# Cyclic AMP-dependent transcription factor ATF-6 beta (Atf6b) in Mus musculus

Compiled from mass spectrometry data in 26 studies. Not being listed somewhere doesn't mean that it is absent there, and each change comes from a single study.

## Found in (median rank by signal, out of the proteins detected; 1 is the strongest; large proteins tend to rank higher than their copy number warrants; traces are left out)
amniotic fluid; no. 240 of 530 (1 study)
blood plasma; no. 600 of 1200 (2 studies, 550 to 640)
cerebrospinal fluid; no. 1300 of 1900 (1 study)
MIN6 cells; no. 2700 of 8300 (1 study)
mini-oocytes; no. 2700 of 6000 (1 study)
activated CD4+ T cells; no. 2400 of 4400 (1 study)
J774A.1 cells; no. 3200 of 5900 (1 study)
embryonic fibroblasts; no. 3500 of 6900 (3 studies, 2100 to 4600)
cortical neurons; no. 4000 of 7000 (2 studies, 2600 to 5300)
blood myeloid cells; no. 3800 of 6000 (1 study)
spermatocytes; no. 4100 of 7000 (1 study)
pancreas; no. 4500 of 7900 (1 study)
testis; no. 5200 of 9600 (2 studies, 4400 to 5900)
round spermatids; no. 4700 of 7000 (1 study)
IMG microglial cells; no. 5300 of 8100 (1 study)

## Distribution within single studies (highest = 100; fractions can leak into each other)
fractions of 4T1 cells: blebbisomes 100, motile vesicles 84, small extracellular vesicles 20, 2800 g pellet 13, down to large extracellular vesicles 8

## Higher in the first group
activated vs naive [primary B cells from mouse lymph nodes]: 10× (n=3)
LPS and IL-4 (24 h) vs naive [CD19+ B cells sorted from lymph nodes of adult C57BL/6 mice]: 4.6× (n=3)
CD3/CD28 activation for 24 h vs non-stimulated, empty vector [primary CD4+ T cells from mice transduced with an empty vector]: 2.5× (n=4)
CD3/CD28 activation for 48 h vs non-stimulated, empty vector [primary CD4+ T cells from mice transduced with an empty vector]: 2.3× (n=4)
G2 and M phase vs late G1 phase [activated OT-1 CD8 T cells expanded in culture from mouse lymph nodes, fixed and sorted by cell cycle phase]: 1.7× (n=3)
24 h of epiblast-like cell induction vs untreated [mouse embryonic stem cells (E14TG2a) differentiated towards epiblast-like cells]: 3.5× (n=4)
48 h of epiblast-like cell induction vs untreated [mouse embryonic stem cells (E14TG2a) differentiated towards epiblast-like cells]: 3.2× (n=4)
Psmb7 knockout vs ROSA control knockout, both stimulated with LPS [RAW264.7-Dox-Cas9 mouse macrophage cells with Cas9 induced by doxycycline]: 1.7× (n=3)
zygotene vs leptotene spermatocytes [sorted male germ cells from mouse testis]: 1.9× (n=3)

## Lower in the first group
day 15 vs day 13 [amniotic fluid of mouse fetuses]: 2.3× (n=3)
TLR9 ligand added vs none, in Rock1 knockout B cells stimulated with anti-IgM and anti-CD40 [splenic CD23+ B cells from mice, purified and stimulated in vitro]: 1.3× (n=4)

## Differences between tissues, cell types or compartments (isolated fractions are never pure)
MoVes vs small EVs [extracellular vesicles from mouse 4T1 breast cancer cells]: 4.1× higher (n=3)
MoVes vs large EVs [extracellular vesicles from mouse 4T1 breast cancer cells]: 8.3× higher (n=3)